Bromodomain-containing protein 4 (brd4) in Danio rerio [F1R5H6]

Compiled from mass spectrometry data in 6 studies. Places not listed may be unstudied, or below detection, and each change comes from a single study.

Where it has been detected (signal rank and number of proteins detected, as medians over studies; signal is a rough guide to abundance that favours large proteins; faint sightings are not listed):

- larva | #910 of 3700 (2 studies, 640 to 1200)
- retina | #590 of 1300 (1 study)
- embryo | #1600 of 5700 (2 studies, 1500 to 1600)
- larval trunk | #2300 of 6800 (1 study)